Title: Homo sapiens DUSP1 (Dual specificity protein phosphatase 1)

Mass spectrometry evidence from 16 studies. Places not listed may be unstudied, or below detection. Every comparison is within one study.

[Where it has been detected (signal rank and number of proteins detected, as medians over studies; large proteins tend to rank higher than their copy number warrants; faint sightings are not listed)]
  HFFF-TERT fibroblasts (Homo sapiens with human cytomegalovirus) — #2400 of 5800 (1 study)
  OVCAR-8 cells — #4600 of 6600 (1 study)

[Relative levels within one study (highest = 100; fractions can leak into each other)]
  REH cells 100, P30-OHKUBO cells 68, NALM-6 cells 61, COG-LL-319h cells 49, down to P12-ICHIKAWA cells 4

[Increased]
  human A549 cells | NS1 G184R vs NS1 G184 virus (dsRNA-binding mutant, F103/M106 background) | quantified only in dsRBD mutant FM G184R (n=6)
  human A549 lung epithelial cells | A. baumannii outer membrane vesicles (100 μg/ml, 3 h) vs PBS | 4.8× (n=5)
  human A549-hACE2 cells | SARS-CoV-2 infection vs mock infection, both with DMSO | 1.3× (n=2)
  human fibroblast cells | Sendai virus (4 h) vs uninfected | 3.8× (n=2)
  human fibroblast cells | Sendai virus (6 h) vs uninfected | 5.6× (n=2)
  human fibroblast cells | Sendai virus (8 h) vs uninfected | 3× (n=2)
  human HEK293T cells | MG132 vs DMSO in cysteine-free medium | quantified only in MG132 cys-free (n=4)
  human HepG2 hepatoma cells | acetaminophen plus interleukin-6 vs interleukin-6 alone | quantified only in IL-6 + APAP (n=3)
  human HFFF-TERT fibroblasts | vaccinia virus 4 h vs 18 h mock | 2.3× (n=3)
  human HFFF-TERT fibroblasts | C6L-deleted vs wild-type vaccinia virus infection (12 h) | 1.4× (n=3)
  human HFFF-TERT fibroblasts | MG132 (from 2 h after infection) vs no MG132, in vaccinia virus infection at 12 h | 18× (n=3)
  human Huh7 hepatoma cells | 10 mM FAC with copper vs untreated | 2× (n=4)
  human Huh7 hepatoma cells | 10 mM FAC with copper vs 10 mM FAC alone | 2× (n=4)
  human IMR90 lung fibroblasts | 8 uM Bortezomib (4 h) vs untreated, proliferative cells | 9.8× (n=4)
  human IMR90 lung fibroblasts | 8 uM Bortezomib (4 h) vs untreated, senescent cells | 11× (n=4)
  human JMSU1 bladder cancer cells | erdafitinib-resistant vs parental | 2.1× (n=3)
  human monocyte-derived dendritic cells differentiated in culture from blood monocytes | LPS (4 h) vs untreated | quantified only in LPS 4 h (n=5)
  human NCI-H1944 lung adenocarcinoma cells | IFN-γ (24 h) vs no IFN-γ, both with negative control siRNA | 1.4× (n=3)
  human NCI-H1944 lung adenocarcinoma cells | IFN-γ (48 h) vs no IFN-γ, both with negative control siRNA | 1.5× (n=3)
  human NCI-H1944 lung adenocarcinoma cells | IFN-γ (24 h) vs no IFN-γ, both with PTP4A1 siRNA | 1.6× (n=3)
  PMA-differentiated human THP-1 macrophages | MVA infection (12 h) vs mock-infected (12 h) | 4.1× (n=2)
  PMA-differentiated human THP-1 macrophages | MVA infection with cytosine arabinoside (12 h) vs mock-infected (12 h) | 4.1× (n=2)
  PMA-differentiated human THP-1 macrophages | heat-inactivated MVA (12 h) vs mock-infected (12 h) | 2.4× (n=2)

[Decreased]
  proliferative early-passage human IMR90 lung fibroblasts | DMAG-17 (3 days) vs untreated | quantified only in untreated (n=3)
  proliferative early-passage human IMR90 lung fibroblasts | serum starvation (0.01% FBS, 1 day) vs complete medium | 2× (n=3)